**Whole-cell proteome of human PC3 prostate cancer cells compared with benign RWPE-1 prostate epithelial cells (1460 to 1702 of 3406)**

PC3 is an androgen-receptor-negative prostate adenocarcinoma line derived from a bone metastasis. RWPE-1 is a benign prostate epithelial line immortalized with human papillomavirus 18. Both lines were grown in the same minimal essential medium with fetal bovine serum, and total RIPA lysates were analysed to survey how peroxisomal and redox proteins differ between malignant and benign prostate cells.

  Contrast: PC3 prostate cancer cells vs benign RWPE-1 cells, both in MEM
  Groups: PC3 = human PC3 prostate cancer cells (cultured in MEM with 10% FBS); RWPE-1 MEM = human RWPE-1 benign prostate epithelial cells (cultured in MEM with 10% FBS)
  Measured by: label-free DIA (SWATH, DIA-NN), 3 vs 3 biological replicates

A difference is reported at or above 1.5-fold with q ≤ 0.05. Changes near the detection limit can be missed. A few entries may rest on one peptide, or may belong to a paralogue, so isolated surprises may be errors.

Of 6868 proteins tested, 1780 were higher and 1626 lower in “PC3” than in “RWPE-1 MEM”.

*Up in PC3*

| Gene | Description | Fold change | Replicates agreeing |
| --- | --- | --- | --- |
| CPT1A | Carnitine O-palmitoyltransferase 1, liver isoform | 2.6x | 3/3 |
| PTPN23 | Tyrosine-protein phosphatase non-receptor type 23 | 2.5x | 3/3 |
| PYCR1 | Pyrroline-5-carboxylate reductase 1, mitochondrial | 2.5x | 3/3 |
| IVD | Isovaleryl-CoA dehydrogenase, mitochondrial | 2.5x | 3/3 |
| HELZ2 | 3'-5' exoribonuclease HELZ2 | 2.5x | 3/3 |
| ZMYM4 | Zinc finger MYM-type protein 4 | 2.5x | 3/3 |
| LIMD1 | LIM domain-containing protein 1 | 2.5x | 3/3 |
| MGAT5 | Alpha-1,6-mannosylglycoprotein 6-beta-N-acetylglucosaminyltransferase A | 2.5x | 3/3 |
| PITPNC1 | Cytoplasmic phosphatidylinositol transfer protein 1 | 2.5x | 3/3 |
| TXNL1 | Thioredoxin-like protein 1 | 2.5x | 3/3 |
| NCEH1 | Neutral cholesterol ester hydrolase 1 | 2.5x | 3/3 |
| PXK | PX domain-containing protein kinase-like protein | 2.5x | 3/3 |
| EPHX1 | Epoxide hydrolase 1 | 2.5x | 3/3 |
| KLHL42 | Kelch-like protein 42 | 2.5x | 3/3 |
| ISYNA1 | Inositol-3-phosphate synthase 1 | 2.5x | 3/3 |
| RIOX1 | Ribosomal oxygenase 1 | 2.5x | 3/3 |
| EIF2AK4 | eIF-2-alpha kinase GCN2 | 2.5x | 3/3 |
| GFPT1 | Glutamine--fructose-6-phosphate aminotransferase [isomerizing] 1 | 2.5x | 3/3 |
| SIDT2 | SID1 transmembrane family member 2 | 2.5x | 3/3 |
| SAMHD1 | Deoxynucleoside triphosphate triphosphohydrolase SAMHD1 | 2.5x | 3/3 |
| PKN1 | Serine/threonine-protein kinase N1 | 2.5x | 3/3 |
| BLOC1S4 | Biogenesis of lysosome-related organelles complex 1 subunit 4 | 2.5x | 3/3 |
| MAPKAPK3 | MAP kinase-activated protein kinase 3 | 2.5x | 3/3 |
| EPB41L2 | Band 4.1-like protein 2 | 2.5x | 3/3 |
| VRK3 | Serine/threonine-protein kinase VRK3 | 2.5x | 3/3 |
| C8orf82 | UPF0598 protein C8orf82 | 2.5x | 3/3 |
| RHOC | Rho-related GTP-binding protein RhoC | 2.5x | 2/2 |
| EGLN1 | Egl nine homolog 1 | 2.5x | 3/3 |
| MSTO1 | Protein misato homolog 1 | 2.5x | 3/3 |
| PRKAG2 | 5'-AMP-activated protein kinase subunit gamma-2 | 2.5x | 3/3 |
| MAP1S | Microtubule-associated protein 1S | 2.5x | 3/3 |
| PLIN3 | Perilipin-3 | 2.5x | 3/3 |
| PRNP | Major prion protein | 2.5x | 3/3 |
| SLC25A16 | Solute carrier family 25 member 16 | 2.5x | 3/3 |
| MEST | Mesoderm-specific transcript homolog protein | 2.5x | 2/2 |
| UBE2C | Ubiquitin-conjugating enzyme E2 C | 2.5x | 3/3 |
| SIPA1L2 | Signal-induced proliferation-associated 1-like protein 2 | 2.5x | 3/3 |
| BCL2L11 | Bcl-2-like protein 11 | 2.5x | 2/2 |
| CIB1 | Calcium and integrin-binding protein 1 | 2.5x | 3/3 |
| RFT1 | Man(5)GlcNAc(2)-PP-dolichol translocation protein RFT1 | 2.5x | 3/3 |
| ACOT7 | Cytosolic acyl coenzyme A thioester hydrolase | 2.5x | 3/3 |
| CDCA5 | Sororin | 2.5x | 3/3 |
| TK2 | Thymidine kinase 2, mitochondrial | 2.5x | 3/3 |
| TTC9C | Tetratricopeptide repeat protein 9C | 2.5x | 3/3 |
| PTS | 6-pyruvoyl tetrahydrobiopterin synthase | 2.5x | 3/3 |
| LMF2 | Lipase maturation factor 2 | 2.5x | 3/3 |
| TBCD | Tubulin-specific chaperone D | 2.5x | 3/3 |
| INF2 | Inverted formin-2 | 2.5x | 3/3 |
| OSBPL10 | Oxysterol-binding protein-related protein 10 | 2.5x | 3/3 |
| GALNT6 | Polypeptide N-acetylgalactosaminyltransferase 6 | 2.5x | 3/3 |
| STUB1 | E3 ubiquitin-protein ligase CHIP | 2.5x | 3/3 |
| PPOX | Protoporphyrinogen oxidase | 2.5x | 3/3 |
| FAM177A1 | Protein FAM177A1 | 2.5x | 3/3 |
| RALGPS2 | Ras-specific guanine nucleotide-releasing factor RalGPS2 | 2.5x | 3/3 |
| OTUD6B | Deubiquitinase OTUD6B | 2.5x | 3/3 |
| MAP4K5 | Mitogen-activated protein kinase kinase kinase kinase 5 | 2.5x | 3/3 |
| PTPN14 | Tyrosine-protein phosphatase non-receptor type 14 | 2.5x | 3/3 |
| CDAN1 | Codanin-1 | 2.5x | 3/3 |
| PLAU | Urokinase-type plasminogen activator | 2.5x | 3/3 |
| ABR | Active breakpoint cluster region-related protein | 2.5x | 3/3 |
| CERS2 | Ceramide synthase 2 | 2.5x | 3/3 |
| FEZ2 | Fasciculation and elongation protein zeta-2 | 2.5x | 3/3 |
| UBL5 | Ubiquitin-like protein 5 | 2.4x | 3/3 |
| TMX4 | Thioredoxin-related transmembrane protein 4 | 2.4x | 3/3 |
| INPPL1 | Phosphatidylinositol 3,4,5-trisphosphate 5-phosphatase 2 | 2.4x | 3/3 |
| SH3D19 | SH3 domain-containing protein 19 | 2.4x | 3/3 |
| TXNDC16 | Thioredoxin domain-containing protein 16 | 2.4x | 3/3 |
| NAGK | N-acetyl-D-glucosamine kinase | 2.4x | 3/3 |
| EHBP1L1 | EH domain-binding protein 1-like protein 1 | 2.4x | 3/3 |
| CDS2 | Phosphatidate cytidylyltransferase 2 | 2.4x | 3/3 |
| PARP10 | Protein mono-ADP-ribosyltransferase PARP10 | 2.4x | 3/3 |
| ABHD11 | sn-1-specific diacylglycerol lipase ABHD11 | 2.4x | 3/3 |
| DENND4B | DENN domain-containing protein 4B | 2.4x | 3/3 |
| IRF9 | Interferon regulatory factor 9 | 2.4x | 3/3 |
| NACC1 | Nucleus accumbens-associated protein 1 | 2.4x | 3/3 |
| MYL6B | Myosin light chain 6B | 2.4x | 3/3 |
| ARHGAP24 | Rho GTPase-activating protein 24 | 2.4x | 3/3 |
| CRIP2 | Cysteine-rich protein 2 | 2.4x | 3/3 |
| CYB5R3 | NADH-cytochrome b5 reductase 3 | 2.4x | 3/3 |
| FAM210B | Protein FAM210B, mitochondrial | 2.4x | 3/3 |
| PALS2 | Protein PALS2 | 2.4x | 3/3 |
| UBFD1 | Ubiquitin domain-containing protein UBFD1 | 2.4x | 3/3 |
| HSD17B11 | Estradiol 17-beta-dehydrogenase 11 | 2.4x | 3/3 |
| NLRX1 | NLR family member X1 | 2.4x | 3/3 |
| STEAP3 | Metalloreductase STEAP3 | 2.4x | 3/3 |
| GPSM1 | G-protein-signaling modulator 1 | 2.4x | 3/3 |
| UXS1 | UDP-glucuronic acid decarboxylase 1 | 2.4x | 3/3 |
| MIF | Macrophage migration inhibitory factor | 2.4x | 3/3 |
| AAMDC | Mth938 domain-containing protein | 2.4x | 3/3 |
| ARPC1B | Actin-related protein 2/3 complex subunit 1B | 2.4x | 3/3 |
| ALKBH5 | RNA demethylase ALKBH5 | 2.4x | 3/3 |
| CTSC | Dipeptidyl peptidase 1 | 2.4x | 3/3 |
| POMGNT1 | Protein O-linked-mannose beta-1,2-N-acetylglucosaminyltransferase 1 | 2.4x | 3/3 |
| OSBPL6 | Oxysterol-binding protein-related protein 6 | 2.4x | 3/3 |
| NUP210 | Nuclear pore membrane glycoprotein 210 | 2.4x | 3/3 |
| CNPY4 | Protein canopy homolog 4 | 2.4x | 3/3 |
| TMEM131 | Transmembrane protein 131 | 2.4x | 3/3 |
| PI4KA | Phosphatidylinositol 4-kinase alpha | 2.4x | 3/3 |
| CIT | Citron Rho-interacting kinase | 2.4x | 3/3 |
| RTN4 | Reticulon-4 | 2.4x | 3/3 |
| RNF14 | E3 ubiquitin-protein ligase RNF14 | 2.4x | 3/3 |
| BZW1 | eIF5-mimic protein 2 | 2.4x | 3/3 |
| ZFYVE26 | Zinc finger FYVE domain-containing protein 26 | 2.4x | 3/3 |
| RABL3 | Rab-like protein 3 | 2.4x | 3/3 |
| NTN4 | Netrin-4 | 2.4x | 3/3 |
| EPN1 | Epsin-1 | 2.4x | 3/3 |
| TBC1D8 | TBC1 domain family member 8 | 2.4x | 3/3 |
| GRK2 | Beta-adrenergic receptor kinase 1 | 2.4x | 3/3 |
| SIPA1L3 | Signal-induced proliferation-associated 1-like protein 3 | 2.4x | 3/3 |
| HEATR5A | HEAT repeat-containing protein 5A | 2.4x | 3/3 |
| FAM3C | Protein FAM3C | 2.4x | 3/3 |
| ABCC3 | ATP-binding cassette sub-family C member 3 | 2.4x | 3/3 |
| TMX1 | Thioredoxin-related transmembrane protein 1 | 2.4x | 3/3 |
| HLTF | Helicase-like transcription factor | 2.4x | 3/3 |
| HDAC4 | Histone deacetylase 4 | 2.4x | 3/3 |
| NCDN | Neurochondrin | 2.4x | 3/3 |
| EPS8 | Epidermal growth factor receptor kinase substrate 8 | 2.4x | 3/3 |
| RDH10 | Retinol dehydrogenase 10 | 2.3x | 3/3 |
| SEC22B | Vesicle-trafficking protein SEC22b | 2.3x | 3/3 |
| LRRC20 | Leucine-rich repeat-containing protein 20 | 2.3x | 3/3 |
| RRP9 | U3 small nucleolar RNA-interacting protein 2 | 2.3x | 3/3 |
| PPIF | Peptidyl-prolyl cis-trans isomerase F, mitochondrial | 2.3x | 3/3 |

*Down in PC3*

| Gene | Description | Fold change | Replicates agreeing |
| --- | --- | --- | --- |
| SMARCA5 | SWI/SNF-related matrix-associated actin-dependent regulator of chromatin subfamily A member 5 | 2.2x | 3/3 |
| NASP | Nuclear autoantigenic sperm protein | 2.2x | 3/3 |
| RNF167 | E3 ubiquitin-protein ligase RNF167 | 2.2x | 3/3 |
| SLK | STE20-like serine/threonine-protein kinase | 2.2x | 3/3 |
| DNAJB4 | DnaJ homolog subfamily B member 4 | 2.2x | 3/3 |
| MTSS2 | Protein MTSS 2 | 2.2x | 3/3 |
| C11orf98 | Uncharacterized protein C11orf98 | 2.2x | 3/3 |
| RBM22 | Pre-mRNA-splicing factor RBM22 | 2.1x | 3/3 |
| PSMD5 | 26S proteasome non-ATPase regulatory subunit 5 | 2.1x | 3/3 |
| SAR1B | Small COPII coat GTPase SAR1B | 2.1x | 3/3 |
| RTN4IP1 | NAD(P)H oxidoreductase RTN4IP1, mitochondrial | 2.1x | 3/3 |
| TUSC1 | Tumor suppressor candidate gene 1 protein | 2.1x | 3/3 |
| CLTB | Clathrin light chain B | 2.1x | 3/3 |
| TGFBR1 | TGF-beta receptor type-1 | 2.1x | 2/2 |
| BAZ1A | Bromodomain adjacent to zinc finger domain protein 1A | 2.1x | 3/3 |
| RXRB | Retinoic acid receptor RXR-beta | 2.1x | 3/3 |
| TPBG | Trophoblast glycoprotein | 2.1x | 3/3 |
| NSUN5 | 28S rRNA (cytosine-C(5))-methyltransferase | 2.1x | 3/3 |
| MRTO4 | mRNA turnover protein 4 homolog | 2.1x | 3/3 |
| NIP7 | 60S ribosome subunit biogenesis protein NIP7 homolog | 2.1x | 3/3 |
| GNL2 | Nucleolar GTP-binding protein 2 | 2.1x | 3/3 |
| PDLIM4 | PDZ and LIM domain protein 4 | 2.1x | 3/3 |
| SDHD | Succinate dehydrogenase [ubiquinone] cytochrome b small subunit, mitochondrial | 2.1x | 3/3 |
| DARS2 | Aspartate--tRNA ligase, mitochondrial | 2.1x | 3/3 |
| BRD3 | Bromodomain-containing protein 3 | 2.1x | 3/3 |
| NIBAN2 | Protein Niban 2 | 2.1x | 3/3 |
| CD109 | CD109 antigen | 2.1x | 3/3 |
| PRPF38B | Pre-mRNA-splicing factor 38B | 2.1x | 3/3 |
| XRCC4 | DNA repair protein XRCC4 | 2.1x | 3/3 |
| CDC73 | Parafibromin | 2.1x | 3/3 |
| USP3 | Ubiquitin carboxyl-terminal hydrolase 3 | 2.1x | 3/3 |
| KDM8 | Bifunctional peptidase and arginyl-hydroxylase JMJD5 | 2.1x | 2/2 |
| NCCRP1 | F-box only protein 50 | 2.1x | 2/2 |
| ZC3H4 | Zinc finger CCCH domain-containing protein 4 | 2.1x | 3/3 |
| AIMP1 | Aminoacyl tRNA synthase complex-interacting multifunctional protein 1 | 2.1x | 3/3 |
| ZMAT2 | Zinc finger matrin-type protein 2 | 2.1x | 3/3 |
| MCM4 | DNA replication licensing factor MCM4 | 2.1x | 3/3 |
| ALG5 | Dolichyl-phosphate beta-glucosyltransferase | 2.1x | 3/3 |
| ABI1 | Abl interactor 1 | 2.1x | 3/3 |
| METTL17 | Ribosome assembly protein METTL17, mitochondrial | 2.1x | 3/3 |
| CARNMT1 | Carnosine N-methyltransferase | 2.1x | 3/3 |
| HAT1 | Histone acetyltransferase type B catalytic subunit | 2.1x | 3/3 |
| LNPEP | Leucyl-cystinyl aminopeptidase | 2.1x | 3/3 |
| SEPHS2 | Selenide, water dikinase 2 | 2.1x | 3/3 |
| MRM3 | rRNA methyltransferase 3, mitochondrial | 2.1x | 3/3 |
| TRIM22 | E3 ubiquitin-protein ligase TRIM22 | 2.1x | 3/3 |
| LARP7 | La-related protein 7 | 2.1x | 3/3 |
| NOP2 | 28S rRNA (cytosine(4447)-C(5))-methyltransferase | 2.1x | 3/3 |
| KYAT1 | Kynurenine--oxoglutarate transaminase 1 | 2.1x | 3/3 |
| DHTKD1 | 2-oxoadipate dehydrogenase complex component E1 | 2.1x | 3/3 |
| PBX1 | Pre-B-cell leukemia transcription factor 1 | 2.1x | 3/3 |
| SNX24 | Sorting nexin-24 | 2.1x | 3/3 |
| ACAD11 | Acyl-CoA dehydrogenase family member 11 | 2.1x | 3/3 |
| ATP5MK | ATP synthase F(0) complex subunit k, mitochondrial | 2.1x | 3/3 |
| CISD2 | CDGSH iron-sulfur domain-containing protein 2 | 2.1x | 3/3 |
| DAAM1 | Disheveled-associated activator of morphogenesis 1 | 2.1x | 2/2 |
| PRRC2B | Protein PRRC2B | 2.1x | 3/3 |
| FHIP2A | FHF complex subunit HOOK interacting protein 2A | 2.1x | 3/3 |
| NUDT1 | Oxidized purine nucleoside triphosphate hydrolase | 2.1x | 3/3 |
| FUBP3 | Far upstream element-binding protein 3 | 2.1x | 3/3 |
| RMND1 | Required for meiotic nuclear division protein 1 homolog | 2.1x | 3/3 |
| SPINT2 | Kunitz-type protease inhibitor 2 | 2.1x | 3/3 |
| MPHOSPH6 | M-phase phosphoprotein 6 | 2.1x | 3/3 |
| ZNF384 | Zinc finger protein 384 | 2.1x | 3/3 |
| SDAD1 | Protein SDA1 homolog | 2.1x | 3/3 |
| CISD1 | CDGSH iron-sulfur domain-containing protein 1 | 2.1x | 3/3 |
| GTF2A2 | Transcription initiation factor IIA subunit 2 | 2.1x | 3/3 |
| CCDC186 | Coiled-coil domain-containing protein 186 | 2.1x | 2/2 |
| SHTN1 | Shootin-1 | 2.1x | 3/3 |
| FBLN1 | Fibulin-1 | 2.1x | 2/2 |
| LEMD3 | Inner nuclear membrane protein Man1 | 2.1x | 3/3 |
| REEP5 | Receptor expression-enhancing protein 5 | 2.1x | 3/3 |
| LEO1 | RNA polymerase-associated protein LEO1 | 2.1x | 3/3 |
| ISY1 | Pre-mRNA-splicing factor ISY1 homolog | 2.1x | 3/3 |
| DKC1 | H/ACA ribonucleoprotein complex subunit DKC1 | 2.1x | 3/3 |
| SHMT1 | Serine hydroxymethyltransferase, cytosolic | 2.1x | 3/3 |
| DNAJB12 | DnaJ homolog subfamily B member 12 | 2.1x | 3/3 |
| ARGLU1 | Arginine and glutamate-rich protein 1 | 2.1x | 3/3 |
| MED8 | Mediator of RNA polymerase II transcription subunit 8 | 2.1x | 2/2 |
| PAWR | PRKC apoptosis WT1 regulator protein | 2.1x | 3/3 |
| HNRNPL | Heterogeneous nuclear ribonucleoprotein L | 2.1x | 3/3 |
| BICD2 | Protein bicaudal D homolog 2 | 2x | 3/3 |
| RUVBL2 | RuvB-like 2 | 2x | 3/3 |
| C1D | Nuclear nucleic acid-binding protein C1D | 2x | 3/3 |
| KGD4 | Alpha-ketoglutarate dehydrogenase component 4 | 2x | 3/3 |
| RTF2 | Replication termination factor 2 | 2x | 3/3 |
| GSN | Gelsolin | 2x | 3/3 |
| GMEB2 | Glucocorticoid modulatory element-binding protein 2 | 2x | 3/3 |
| RAD23B | UV excision repair protein RAD23 homolog B | 2x | 3/3 |
| ACAD9 | Complex I assembly factor ACAD9, mitochondrial | 2x | 3/3 |
| ZFYVE16 | Zinc finger FYVE domain-containing protein 16 | 2x | 3/3 |
| RNASEH2B | Ribonuclease H2 subunit B | 2x | 3/3 |
| XAB2 | Pre-mRNA-splicing factor SYF1 | 2x | 3/3 |
| TMEM256 | Transmembrane protein 256 | 2x | 3/3 |
| DDX18 | ATP-dependent RNA helicase DDX18 | 2x | 3/3 |
| YJU2 | Splicing factor YJU2 | 2x | 3/3 |
| DUT | Deoxyuridine 5'-triphosphate nucleotidohydrolase, mitochondrial | 2x | 3/3 |
| MCM2 | DNA replication licensing factor MCM2 | 2x | 3/3 |
| EPB41L1 | Band 4.1-like protein 1 | 2x | 3/3 |
| SLC25A11 | Mitochondrial 2-oxoglutarate/malate carrier protein | 2x | 3/3 |
| SEC11A | Signal peptidase complex catalytic subunit SEC11A | 2x | 3/3 |
| POLE4 | DNA polymerase epsilon subunit 4 | 2x | 3/3 |
| BORCS7 | BLOC-1-related complex subunit 7 | 2x | 3/3 |
| DYNLT1 | Dynein light chain Tctex-type 1 | 2x | 3/3 |
| RRAS2 | Ras-related protein R-Ras2 | 2x | 3/3 |
| MDC1 | Mediator of DNA damage checkpoint protein 1 | 2x | 3/3 |
| SNX18 | Sorting nexin-18 | 2x | 3/3 |
| ABL1 | Tyrosine-protein kinase ABL1 | 2x | 3/3 |
| IDE | Insulin-degrading enzyme | 2x | 3/3 |
| MCM6 | DNA replication licensing factor MCM6 | 2x | 3/3 |
| MTERF4 | Transcription termination factor 4, mitochondrial | 2x | 3/3 |
| NANS | N-acetylneuraminate-9-phosphate synthase | 2x | 3/3 |
| SELENOS | Selenoprotein S | 2x | 2/2 |
| QRSL1 | Glutamyl-tRNA(Gln) amidotransferase subunit A, mitochondrial | 2x | 3/3 |
| LYSMD2 | LysM and putative peptidoglycan-binding domain-containing protein 2 | 2x | 3/3 |
| G3BP1 | Ras GTPase-activating protein-binding protein 1 | 2x | 3/3 |
| BRIX1 | Ribosome biogenesis protein BRX1 homolog | 2x | 3/3 |
| CYB5R4 | Cytochrome b5 reductase 4 | 2x | 2/2 |
| TMEM38B | Trimeric intracellular cation channel type B | 2x | 3/3 |
| PAF1 | RNA polymerase II-associated factor 1 homolog | 2x | 3/3 |
| CACUL1 | CDK2-associated and cullin domain-containing protein 1 | 2x | 3/3 |